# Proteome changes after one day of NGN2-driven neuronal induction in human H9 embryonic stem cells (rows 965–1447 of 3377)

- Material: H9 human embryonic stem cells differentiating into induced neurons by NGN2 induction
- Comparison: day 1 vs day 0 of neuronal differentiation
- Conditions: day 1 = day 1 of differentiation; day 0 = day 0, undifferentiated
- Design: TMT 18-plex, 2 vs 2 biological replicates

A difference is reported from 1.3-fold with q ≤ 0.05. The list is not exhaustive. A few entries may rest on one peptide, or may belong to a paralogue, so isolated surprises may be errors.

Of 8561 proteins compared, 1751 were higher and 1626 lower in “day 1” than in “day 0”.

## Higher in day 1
COPRS: 2.1×, 2/2 agree, q=0.0002; DPY19L4: 2.1×, 2/2 agree, q=0.0003; ESPN: 2.1×, 2/2 agree, q=0.0002; MEF2D: 2.1×, 2/2 agree, q=7e-06; BACE1: 2×, 2/2 agree, q=0.0007; HPCA: 2×, 2/2 agree, q=7e-05; ERO1B: 2×, 2/2 agree, q=0.0005; VMP1: 2×, 2/2 agree, q=6e-05; ULBP3: 2×, 2/2 agree, q=0.0008; HOMER2: 2×, 2/2 agree, q=5e-06; ZNF76: 2×, 2/2 agree, q=6e-05; NCDN: 2×, 2/2 agree, q=9e-06; HMGCR: 2×, 2/2 agree, q=2e-05; RPIA: 2×, 2/2 agree, q=0.0001; FIGNL2: 2×, 2/2 agree, q=0.0002; ACAP3: 2×, 2/2 agree, q=3e-05; CRYL1: 2×, 2/2 agree, q=0.0005; ABCA5: 2×, 2/2 agree, q=2e-05; MSANTD4: 2×, 2/2 agree, q=1e-05.
MYO6: 2×, 2/2 agree, q=8e-06; CHCHD4: 2×, 2/2 agree, q=0.0002; VASP: 2×, 2/2 agree, q=6e-06; ANKH: 2×, 2/2 agree, q=0.0002; FIGN: 2×, 2/2 agree, q=1e-05; FER: 2×, 2/2 agree, q=4e-05; CASZ1: 2×, 2/2 agree, q=0.0002; LPGAT1: 2×, 2/2 agree, q=3e-05; SLC9A9: 2×, 2/2 agree, q=0.0006; TMEM97: 2×, 2/2 agree, q=2e-05; PTGFRN: 2×, 2/2 agree, q=9e-06; SERINC1: 2×, 2/2 agree, q=5e-05; RAB3D: 2×, 2/2 agree, q=3e-05; BTBD17: 2×, 2/2 agree, q=0.0001; POTEI: 2×, 2/2 agree, q=8e-06; PKP4: 2×, 2/2 agree, q=5e-05; JAKMIP2: 2×, 2/2 agree, q=6e-05; KLHL25: 2×, 2/2 agree, q=5e-05; DAPK1: 2×, 2/2 agree, q=3e-05.
FAM171A2: 2×, 2/2 agree, q=2e-05; SLC35E2B: 2×, 2/2 agree, q=2e-05; TECPR1: 2×, 2/2 agree, q=1e-05; NFKB2: 2×, 2/2 agree, q=3e-05; CSMD1: 2×, 2/2 agree, q=0.003; DYNC1I1: 2×, 2/2 agree, q=0.002; MAP6: 2×, 2/2 agree, q=0.0001; HCN4: 2×, 2/2 agree, q=0.0002; EIF3J: 2×, 2/2 agree, q=0.0006; GALNT11: 2×, 2/2 agree, q=0.0002; PPP1R3E: 2×, 2/2 agree, q=0.0004; TPST1: 2×, 2/2 agree, q=2e-05; NDUFS5: 2×, 2/2 agree, q=0.0004; CRPPA: 2×, 2/2 agree, q=4e-05; UAP1: 2×, 2/2 agree, q=8e-06; ZEB1: 2×, 2/2 agree, q=0.0003; CALB1: 2×, 2/2 agree, q=5e-06; CCNY: 2×, 2/2 agree, q=0.0001; ANPEP: 2×, 2/2 agree, q=5e-06.
PHF20L1: 2×, 2/2 agree, q=0.003; GALNT16: 2×, 2/2 agree, q=4e-05; ARHGEF11: 2×, 2/2 agree, q=6e-06; CHCHD6: 2×, 2/2 agree, q=0.003; HOXD12: 2×, 2/2 agree, q=5e-05; RCN1: 2×, 2/2 agree, q=4e-05; SYN3: 2×, 2/2 agree, q=8e-05; CCDC92: 1.9×, 2/2 agree, q=6e-05; ANKRD54: 1.9×, 2/2 agree, q=0.0007; SMAD3: 1.9×, 2/2 agree, q=7e-05; WLS: 1.9×, 2/2 agree, q=0.0001; EXD3: 1.9×, 2/2 agree, q=0.04; CSRP2: 1.9×, 2/2 agree, q=7e-05; ZFYVE16: 1.9×, 2/2 agree, q=6e-06; BCR: 1.9×, 2/2 agree, q=8e-06; ST3GAL3: 1.9×, 2/2 agree, q=0.0002; EFCAB2: 1.9×, 2/2 agree, q=0.004; CHN2: 1.9×, 2/2 agree, q=0.0004; TCAF1: 1.9×, 2/2 agree, q=8e-06.
NKTR: 1.9×, 2/2 agree, q=0.003; ARL2BP: 1.9×, 2/2 agree, q=0.007; ZNF800: 1.9×, 2/2 agree, q=0.0003; AKR1C1: 1.9×, 2/2 agree, q=6e-05; PBLD: 1.9×, 2/2 agree, q=0.003; STK3: 1.9×, 2/2 agree, q=8e-06; KALRN: 1.9×, 2/2 agree, q=3e-05; TAGLN3: 1.9×, 2/2 agree, q=0.003; P2RX4: 1.9×, 2/2 agree, q=0.0005; CDH11: 1.9×, 2/2 agree, q=0.0003; ALG3: 1.9×, 2/2 agree, q=2e-05; ZNF516: 1.9×, 2/2 agree, q=1e-05; COMMD3: 1.9×, 2/2 agree, q=0.009; PALM2AKAP2: 1.9×, 2/2 agree, q=6e-06; NCAM2: 1.9×, 2/2 agree, q=4e-05; GYPC: 1.9×, 2/2 agree, q=0.0002; BCL7A: 1.9×, 2/2 agree, q=0.0007; ZNRF2: 1.9×, 2/2 agree, q=0.0005; TMEM132C: 1.9×, 2/2 agree, q=0.0004.
TUBGCP5: 1.9×, 2/2 agree, q=2e-05; UBE2G2: 1.9×, 2/2 agree, q=1e-05; ACOX3: 1.9×, 2/2 agree, q=8e-06; EPHB3: 1.9×, 2/2 agree, q=0.0001; LRRN1: 1.9×, 2/2 agree, q=4e-05; ST8SIA5: 1.9×, 2/2 agree, q=0.0004; NPC2: 1.9×, 2/2 agree, q=0.0008; MRTFB: 1.9×, 2/2 agree, q=0.0001; SPDL1: 1.9×, 2/2 agree, q=1e-05; ELAPOR1: 1.9×, 2/2 agree, q=0.0002; CCDC186: 1.9×, 2/2 agree, q=2e-05; LYSMD1: 1.9×, 2/2 agree, q=3e-05; UBL5: 1.9×, 2/2 agree, q=0.001; ENTPD4: 1.9×, 2/2 agree, q=0.0001; LAMP2: 1.9×, 2/2 agree, q=5e-05; FRY: 1.9×, 2/2 agree, q=3e-05; MEX3C: 1.9×, 2/2 agree, q=0.0001; NEU1: 1.9×, 2/2 agree, q=0.0009; SPC24: 1.9×, 2/2 agree, q=0.0001.
ERLIN1: 1.9×, 2/2 agree, q=7e-06; DET1: 1.9×, 2/2 agree, q=4e-05; KAT14: 1.9×, 2/2 agree, q=0.0001; MRPL30: 1.9×, 2/2 agree, q=0.001; MOCS2: 1.9×, 2/2 agree, q=2e-05; GPR108: 1.9×, 2/2 agree, q=8e-05; FAM120B: 1.9×, 2/2 agree, q=7e-06; DENND4A: 1.9×, 2/2 agree, q=8e-05; YAF2: 1.9×, 2/2 agree, q=0.005; KLHL15: 1.9×, 2/2 agree, q=0.002; TNS1: 1.9×, 2/2 agree, q=0.0002; ZSCAN20: 1.9×, 2/2 agree, q=0.0006; POLH: 1.9×, 2/2 agree, q=0.003; LRP12: 1.9×, 2/2 agree, q=5e-05; PRRT1: 1.9×, 2/2 agree, q=0.04; PRIMPOL: 1.9×, 2/2 agree, q=3e-05; YPEL3: 1.9×, 2/2 agree, q=0.0007; MBOAT2: 1.9×, 2/2 agree, q=0.008; CCNG1: 1.9×, 2/2 agree, q=2e-05.
CD63: 1.9×, 2/2 agree, q=0.002; PEX19: 1.9×, 2/2 agree, q=0.0005; PEG10: 1.9×, 2/2 agree, q=0.0005; NUDT18: 1.9×, 2/2 agree, q=0.01; GRIA3: 1.9×, 2/2 agree, q=0.002; MIER2: 1.9×, 2/2 agree, q=0.0004; CES2: 1.9×, 2/2 agree, q=0.0005; FAM174A: 1.9×, 2/2 agree, q=0.002; MCC: 1.8×, 2/2 agree, q=1e-05; AMOTL1: 1.8×, 2/2 agree, q=0.003; HSPA4L: 1.8×, 2/2 agree, q=2e-05; RAB27A: 1.8×, 2/2 agree, q=2e-05; RAC2: 1.8×, 2/2 agree, q=2e-05; FYN: 1.8×, 2/2 agree, q=0.0004; CCT6B: 1.8×, 2/2 agree, q=5e-05; PPP6C: 1.8×, 2/2 agree, q=5e-05; ZBTB10: 1.8×, 2/2 agree, q=2e-05; CD9: 1.8×, 2/2 agree, q=1e-05; LRRFIP2: 1.8×, 2/2 agree, q=6e-05.
CNNM4: 1.8×, 2/2 agree, q=2e-05; HSPA1L: 1.8×, 2/2 agree, q=3e-05; DDX6: 1.8×, 2/2 agree, q=8e-05; TMEM185B: 1.8×, 2/2 agree, q=0.001; LANCL2: 1.8×, 2/2 agree, q=0.0001; COPE: 1.8×, 2/2 agree, q=0.0001; NUCB1: 1.8×, 2/2 agree, q=9e-05; FRMD6: 1.8×, 2/2 agree, q=5e-05; ZNF253: 1.8×, 2/2 agree, q=0.0002; AKT1: 1.8×, 2/2 agree, q=2e-05; RBFA: 1.8×, 2/2 agree, q=9e-05; CKAP2: 1.8×, 2/2 agree, q=0.0002; WDR48: 1.8×, 2/2 agree, q=1e-05; TJP1: 1.8×, 2/2 agree, q=9e-06; SPRYD7: 1.8×, 2/2 agree, q=3e-05; TMEM179: 1.8×, 2/2 agree, q=0.001; OCIAD2: 1.8×, 2/2 agree, q=7e-05; TMEM53: 1.8×, 2/2 agree, q=0.0009; MTA2: 1.8×, 2/2 agree, q=0.0003.
DACH1: 1.8×, 2/2 agree, q=0.0007; UBAC2: 1.8×, 2/2 agree, q=1e-05; KLHDC8A: 1.8×, 2/2 agree, q=0.0002; RELT: 1.8×, 2/2 agree, q=0.003; CPE: 1.8×, 2/2 agree, q=6e-05; EXTL2: 1.8×, 2/2 agree, q=6e-05; CORO1B: 1.8×, 2/2 agree, q=9e-06; JPT2: 1.8×, 2/2 agree, q=2e-05; TRIM26: 1.8×, 2/2 agree, q=2e-05; S100A13: 1.8×, 2/2 agree, q=5e-05; EPM2A: 1.8×, 2/2 agree, q=0.001; AGFG2: 1.8×, 2/2 agree, q=0.0009; ARSB: 1.8×, 2/2 agree, q=2e-05; ID1: 1.8×, 2/2 agree, q=0.0002; GNAZ: 1.8×, 2/2 agree, q=0.0005; MYO10: 1.8×, 2/2 agree, q=1e-05; CALCOCO1: 1.8×, 2/2 agree, q=0.0002; AHNAK: 1.8×, 2/2 agree, q=1e-05; TUBB4A: 1.8×, 2/2 agree, q=0.0003.
SNX18: 1.8×, 2/2 agree, q=1e-05; SIMC1: 1.8×, 2/2 agree, q=2e-05; KAT6A: 1.8×, 2/2 agree, q=4e-05; STMN2: 1.8×, 2/2 agree, q=0.0006; GPAM: 1.8×, 2/2 agree, q=0.0003; LRRN2: 1.8×, 2/2 agree, q=0.0003; TBC1D20: 1.8×, 2/2 agree, q=5e-05; CDKN1C: 1.8×, 2/2 agree, q=0.002; OLFML2B: 1.8×, 2/2 agree, q=0.004; CRTAC1: 1.8×, 2/2 agree, q=0.006; ATP5F1E: 1.8×, 2/2 agree, q=0.003; HSPG2: 1.8×, 2/2 agree, q=1e-05; ETNK1: 1.8×, 2/2 agree, q=0.0007; CLTB: 1.8×, 2/2 agree, q=0.0005; RAI1: 1.8×, 2/2 agree, q=0.0002; SKP1: 1.8×, 2/2 agree, q=3e-05; CCDC117: 1.8×, 2/2 agree, q=0.0002; PTMS: 1.8×, 2/2 agree, q=6e-05; ABCF3: 1.8×, 2/2 agree, q=0.0005.
ZNF100: 1.8×, 2/2 agree, q=1e-05; MAPKAPK2: 1.8×, 2/2 agree, q=2e-05; CALM3: 1.8×, 2/2 agree, q=8e-05; VPS26B: 1.8×, 2/2 agree, q=5e-05; ITGA7: 1.8×, 2/2 agree, q=5e-05; DISP2: 1.8×, 2/2 agree, q=0.0008; FPGT: 1.8×, 2/2 agree, q=3e-05; SULT1C2: 1.8×, 2/2 agree, q=0.002; CBFB: 1.8×, 2/2 agree, q=0.0004; SCRN3: 1.8×, 2/2 agree, q=7e-05; GGA3: 1.8×, 2/2 agree, q=4e-05; PELI2: 1.8×, 2/2 agree, q=3e-05; TRIM44: 1.8×, 2/2 agree, q=1e-05; DNAJC6: 1.8×, 2/2 agree, q=4e-05; EVI5: 1.8×, 2/2 agree, q=1e-05; GLA: 1.8×, 2/2 agree, q=3e-05; GPCPD1: 1.8×, 2/2 agree, q=1e-05; PSD3: 1.8×, 2/2 agree, q=0.0002; CMTM8: 1.8×, 2/2 agree, q=0.004.
SNX30: 1.8×, 2/2 agree, q=1e-05; HSPA12A: 1.8×, 2/2 agree, q=3e-05; EPM2AIP1: 1.8×, 2/2 agree, q=0.0004; MYL4: 1.8×, 2/2 agree, q=0.0002; AGAP3: 1.7×, 2/2 agree, q=2e-05; INPP5J: 1.7×, 2/2 agree, q=0.0009; OXR1: 1.7×, 2/2 agree, q=2e-05; ZNF829: 1.7×, 2/2 agree, q=0.002; OTUD5: 1.7×, 2/2 agree, q=6e-05; SH3BGRL2: 1.7×, 2/2 agree, q=0.0003; EID2: 1.7×, 2/2 agree, q=0.001; WDR41: 1.7×, 2/2 agree, q=2e-05; DMXL2: 1.7×, 2/2 agree, q=2e-05.

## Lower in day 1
IRAK3: 1.8×, 2/2 agree, q=0.0004; RBM39: 1.8×, 2/2 agree, q=4e-05; COL1A2: 1.8×, 2/2 agree, q=0.0004; CD200: 1.8×, 2/2 agree, q=0.0003; TNFRSF21: 1.7×, 2/2 agree, q=0.0005; ENDOG: 1.7×, 2/2 agree, q=4e-05; VLDLR: 1.7×, 2/2 agree, q=7e-05; GPATCH8: 1.7×, 2/2 agree, q=0.001; HECW1: 1.7×, 2/2 agree, q=2e-05; BRD9: 1.7×, 2/2 agree, q=0.0006; ZNF219: 1.7×, 2/2 agree, q=0.0001; PNMA8B: 1.7×, 2/2 agree, q=0.001; THRAP3: 1.7×, 2/2 agree, q=5e-05; PLK1: 1.7×, 2/2 agree, q=2e-05; PRP4K: 1.7×, 2/2 agree, q=0.002; PLEKHH1: 1.7×, 2/2 agree, q=0.003; ZNF202: 1.7×, 2/2 agree, q=0.0007; SALL4: 1.7×, 2/2 agree, q=2e-05; BAHD1: 1.7×, 2/2 agree, q=0.0004; MTARC1: 1.7×, 2/2 agree, q=7e-05; GNL3: 1.7×, 2/2 agree, q=7e-05; NEU3: 1.7×, 2/2 agree, q=6e-05; NIBAN1: 1.7×, 2/2 agree, q=0.02; CLSTN1: 1.7×, 2/2 agree, q=0.0001; PPHLN1: 1.7×, 2/2 agree, q=1e-05; NHERF1: 1.7×, 2/2 agree, q=2e-05; CLU: 1.7×, 2/2 agree, q=3e-05; PCM1: 1.7×, 2/2 agree, q=1e-05.
PINX1: 1.7×, 2/2 agree, q=6e-05; TAF6: 1.7×, 2/2 agree, q=3e-05; PRPF6: 1.7×, 2/2 agree, q=0.0005; MPC1: 1.7×, 2/2 agree, q=0.006; ATP1A2: 1.7×, 2/2 agree, q=0.0002; ZCCHC7: 1.7×, 2/2 agree, q=0.003; C2CD2: 1.7×, 2/2 agree, q=0.0002; RABL6: 1.7×, 2/2 agree, q=0.0006; H1-4: 1.7×, 2/2 agree, q=0.01; TYRO3: 1.7×, 2/2 agree, q=0.0002; EGFR: 1.7×, 2/2 agree, q=2e-05; GOLPH3L: 1.7×, 2/2 agree, q=4e-05; H4C1: 1.7×, 2/2 agree, q=0.001; ZNF48: 1.7×, 2/2 agree, q=0.0004; FIBP: 1.7×, 2/2 agree, q=0.0002; ETS1: 1.7×, 2/2 agree, q=0.0008; ZNF644: 1.7×, 2/2 agree, q=0.002; TRIP6: 1.7×, 2/2 agree, q=3e-05; DGKK: 1.7×, 2/2 agree, q=5e-05; RBMXL1: 1.7×, 2/2 agree, q=0.0006; HMCN1: 1.7×, 2/2 agree, q=0.006; AHCTF1: 1.7×, 2/2 agree, q=0.0002; EPS8L1: 1.7×, 2/2 agree, q=0.0006; TOP2A: 1.7×, 2/2 agree, q=0.002; KTN1: 1.7×, 2/2 agree, q=0.0006; C6orf132: 1.7×, 2/2 agree, q=5e-05; KLHDC4: 1.7×, 2/2 agree, q=6e-05; GFPT2: 1.7×, 2/2 agree, q=1e-05.
ZNF462: 1.7×, 2/2 agree, q=3e-05; SDAD1: 1.7×, 2/2 agree, q=0.001; WDR74: 1.7×, 2/2 agree, q=0.0002; CNTRL: 1.7×, 2/2 agree, q=6e-05; DENR: 1.7×, 2/2 agree, q=0.0004; LGALS8: 1.7×, 2/2 agree, q=0.0002; AP3D1: 1.7×, 2/2 agree, q=0.0005; ENTR1: 1.7×, 2/2 agree, q=0.0001; TAF9: 1.7×, 2/2 agree, q=2e-05; GTF2H4: 1.7×, 2/2 agree, q=0.0001; TUBB2B: 1.7×, 2/2 agree, q=5e-05; BRD3: 1.7×, 2/2 agree, q=0.001; CHM: 1.7×, 2/2 agree, q=0.0002; NUP85: 1.7×, 2/2 agree, q=0.0002; TTC27: 1.7×, 2/2 agree, q=4e-05; TLK1: 1.7×, 2/2 agree, q=0.0009; RAI14: 1.7×, 2/2 agree, q=0.001; SIX4: 1.7×, 2/2 agree, q=0.0002; ARHGAP4: 1.7×, 2/2 agree, q=4e-05; RBM25: 1.7×, 2/2 agree, q=0.001; PLEKHB2: 1.7×, 2/2 agree, q=0.005; UTP4: 1.7×, 2/2 agree, q=0.0002; SOX12: 1.7×, 2/2 agree, q=0.0002; DOCK4: 1.7×, 2/2 agree, q=2e-05; ZFYVE21: 1.7×, 2/2 agree, q=6e-05; DVL2: 1.7×, 2/2 agree, q=6e-05; CCDC14: 1.7×, 2/2 agree, q=0.0002; ARMCX2: 1.7×, 2/2 agree, q=2e-05.
EIF3A: 1.7×, 2/2 agree, q=0.0002; MRPL52: 1.7×, 2/2 agree, q=0.002; RSL24D1: 1.7×, 2/2 agree, q=5e-05; CBX3: 1.7×, 2/2 agree, q=0.0002; TNFRSF10B: 1.7×, 2/2 agree, q=0.0001; ADAT2: 1.7×, 2/2 agree, q=0.0004; TMEM209: 1.7×, 2/2 agree, q=0.0001; PGBD5: 1.7×, 2/2 agree, q=0.0003; MAGEE1: 1.7×, 2/2 agree, q=7e-05; RAD54L: 1.7×, 2/2 agree, q=0.0002; LMO4: 1.7×, 2/2 agree, q=0.002; DOCK3: 1.7×, 2/2 agree, q=0.0005; ATP5MG: 1.7×, 2/2 agree, q=7e-05; RPS27L: 1.7×, 2/2 agree, q=0.0002; MAP1B: 1.7×, 2/2 agree, q=0.0006; PLCH1: 1.7×, 2/2 agree, q=2e-05; ZNF281: 1.7×, 2/2 agree, q=5e-05; ARMC6: 1.7×, 2/2 agree, q=4e-05; RPUSD3: 1.7×, 2/2 agree, q=5e-05; FTSJ3: 1.7×, 2/2 agree, q=0.0001; ALG13: 1.7×, 2/2 agree, q=0.0003; FANCF: 1.7×, 2/2 agree, q=0.001; ZDHHC7: 1.7×, 2/2 agree, q=0.0005; CDR2L: 1.7×, 2/2 agree, q=3e-05; RCL1: 1.7×, 2/2 agree, q=0.0002; ELOA: 1.7×, 2/2 agree, q=9e-05; NOL11: 1.7×, 2/2 agree, q=7e-05; THOC6: 1.7×, 2/2 agree, q=0.0005.
AK4: 1.7×, 2/2 agree, q=2e-05; ST14: 1.7×, 2/2 agree, q=0.0002; CEP43: 1.7×, 2/2 agree, q=2e-05; MPHOSPH8: 1.7×, 2/2 agree, q=0.001; DNTTIP2: 1.7×, 2/2 agree, q=0.0003; UPP1: 1.7×, 2/2 agree, q=3e-05; MRPL16: 1.7×, 2/2 agree, q=0.0002; WBP2: 1.7×, 2/2 agree, q=2e-05; CHERP: 1.7×, 2/2 agree, q=0.0002; ADA2: 1.7×, 2/2 agree, q=0.0003; SMPD4: 1.7×, 2/2 agree, q=2e-05; EHMT1: 1.7×, 2/2 agree, q=6e-05; NOA1: 1.7×, 2/2 agree, q=2e-05; BCCIP: 1.7×, 2/2 agree, q=4e-05; EXOSC5: 1.7×, 2/2 agree, q=0.001; MGMT: 1.7×, 2/2 agree, q=0.0004; NOB1: 1.7×, 2/2 agree, q=0.0002; RNF25: 1.7×, 2/2 agree, q=6e-05; DBI: 1.7×, 2/2 agree, q=0.0001; NOL8: 1.7×, 2/2 agree, q=0.004; DDX46: 1.7×, 2/2 agree, q=2e-05; ACACA: 1.7×, 2/2 agree, q=3e-05; ZBTB12: 1.7×, 2/2 agree, q=0.0002; FHOD1: 1.7×, 2/2 agree, q=2e-05; ANKRD27: 1.7×, 2/2 agree, q=0.0005; CEP170B: 1.7×, 2/2 agree, q=2e-05; SART1: 1.7×, 2/2 agree, q=0.002; FHIP1A: 1.7×, 2/2 agree, q=8e-05.
MCL1: 1.7×, 2/2 agree, q=8e-05; CD74: 1.7×, 2/2 agree, q=3e-05; MTCL1: 1.7×, 2/2 agree, q=3e-05; EIF2AK4: 1.7×, 2/2 agree, q=2e-05; NUP107: 1.7×, 2/2 agree, q=3e-05; LSG1: 1.7×, 2/2 agree, q=0.0004; FSTL1: 1.7×, 2/2 agree, q=3e-05; P3H3: 1.7×, 2/2 agree, q=4e-05; GNL3L: 1.7×, 2/2 agree, q=6e-05; POLQ: 1.7×, 2/2 agree, q=0.0002; UBE2G1: 1.7×, 2/2 agree, q=3e-05; PKP2: 1.7×, 2/2 agree, q=0.0002; DLGAP3: 1.6×, 2/2 agree, q=0.005; PACSIN3: 1.6×, 2/2 agree, q=0.0006; STK26: 1.6×, 2/2 agree, q=6e-05; TOP2B: 1.6×, 2/2 agree, q=0.001; NINL: 1.6×, 2/2 agree, q=0.002; RUNDC1: 1.6×, 2/2 agree, q=6e-05; SUPT16H: 1.6×, 2/2 agree, q=0.008; TXLNG: 1.6×, 2/2 agree, q=2e-05; PRORP: 1.6×, 2/2 agree, q=3e-05; TARBP1: 1.6×, 2/2 agree, q=0.02; KCTD14: 1.6×, 2/2 agree, q=5e-05; TSEN54: 1.6×, 2/2 agree, q=2e-05; EIF2S1: 1.6×, 2/2 agree, q=0.003; DEPDC7: 1.6×, 2/2 agree, q=0.0001; PLEKHA6: 1.6×, 2/2 agree, q=0.0007; FHDC1: 1.6×, 2/2 agree, q=7e-05.
SLC27A3: 1.6×, 2/2 agree, q=2e-05; TMEM242: 1.6×, 2/2 agree, q=0.0001; AMT: 1.6×, 2/2 agree, q=4e-05; SMNDC1: 1.6×, 2/2 agree, q=5e-05; IQCB1: 1.6×, 2/2 agree, q=8e-05; ARHGAP26: 1.6×, 2/2 agree, q=0.0005; PHLDB1: 1.6×, 2/2 agree, q=2e-05; INTU: 1.6×, 2/2 agree, q=0.0001; P3H2: 1.6×, 2/2 agree, q=0.0002; STX10: 1.6×, 2/2 agree, q=4e-05; AGMAT: 1.6×, 2/2 agree, q=0.001; RRP1: 1.6×, 2/2 agree, q=0.0002; TRIT1: 1.6×, 2/2 agree, q=0.0002; ELL: 1.6×, 2/2 agree, q=6e-05; PYCARD: 1.6×, 2/2 agree, q=3e-05; XRN2: 1.6×, 2/2 agree, q=3e-05; NUP42: 1.6×, 2/2 agree, q=4e-05; RET: 1.6×, 2/2 agree, q=0.0005; EIF2B4: 1.6×, 2/2 agree, q=0.0008; KLF12: 1.6×, 2/2 agree, q=0.003; APLP2: 1.6×, 2/2 agree, q=3e-05; CWF19L2: 1.6×, 2/2 agree, q=0.0002; PHRF1: 1.6×, 2/2 agree, q=0.004; WDR83: 1.6×, 2/2 agree, q=0.0005; FRMD4A: 1.6×, 2/2 agree, q=0.0003; PAK1: 1.6×, 2/2 agree, q=3e-05; TTF1: 1.6×, 2/2 agree, q=8e-05; TUBE1: 1.6×, 2/2 agree, q=5e-05.
RGL3: 1.6×, 2/2 agree, q=0.0005; ANKRD11: 1.6×, 2/2 agree, q=0.003; IFT57: 1.6×, 2/2 agree, q=0.0006; SNAPC2: 1.6×, 2/2 agree, q=8e-05; BUD13: 1.6×, 2/2 agree, q=0.002; THAP4: 1.6×, 2/2 agree, q=5e-05; MUTYH: 1.6×, 2/2 agree, q=7e-05; TASOR2: 1.6×, 2/2 agree, q=7e-05; METTL3: 1.6×, 2/2 agree, q=5e-05; PLEKHA2: 1.6×, 2/2 agree, q=0.0002; TRIM56: 1.6×, 2/2 agree, q=3e-05; EIF2S3: 1.6×, 2/2 agree, q=0.002; CDK7: 1.6×, 2/2 agree, q=2e-05; SCAF1: 1.6×, 2/2 agree, q=0.0008; HS6ST2: 1.6×, 2/2 agree, q=0.003; IGF1R: 1.6×, 2/2 agree, q=2e-05; SYT2: 1.6×, 2/2 agree, q=0.0002; PLEKHG1: 1.6×, 2/2 agree, q=0.01; DNAJC19: 1.6×, 2/2 agree, q=0.003; NPAT: 1.6×, 2/2 agree, q=0.0004; DSG2: 1.6×, 2/2 agree, q=4e-05; CSNK1E: 1.6×, 2/2 agree, q=8e-05; NFAT5: 1.6×, 2/2 agree, q=0.0005; PUS7: 1.6×, 2/2 agree, q=3e-05; KATNAL2: 1.6×, 2/2 agree, q=0.002; DAB1: 1.6×, 2/2 agree, q=0.0004; LDAF1: 1.6×, 2/2 agree, q=0.0002; HMMR: 1.6×, 2/2 agree, q=3e-05.
GRID2: 1.6×, 2/2 agree, q=0.001; APOBEC3C: 1.6×, 2/2 agree, q=3e-05; NUP133: 1.6×, 2/2 agree, q=3e-05; IMPA2: 1.6×, 2/2 agree, q=3e-05; WWC2: 1.6×, 2/2 agree, q=4e-05; BUB1B: 1.6×, 2/2 agree, q=3e-05; RANBP2: 1.6×, 2/2 agree, q=3e-05; AP3M1: 1.6×, 2/2 agree, q=0.003; RPS25: 1.6×, 2/2 agree, q=0.003; GPC3: 1.6×, 2/2 agree, q=0.002; GEMIN7: 1.6×, 2/2 agree, q=0.003; ZNF114: 1.6×, 2/2 agree, q=0.0002; PRR5-ARHGAP8: 1.6×, 2/2 agree, q=3e-05; STIMATE: 1.6×, 2/2 agree, q=0.002; SWI5: 1.6×, 2/2 agree, q=0.001; CAV1: 1.6×, 2/2 agree, q=3e-05; MYSM1: 1.6×, 2/2 agree, q=7e-05; URB2: 1.6×, 2/2 agree, q=0.0003.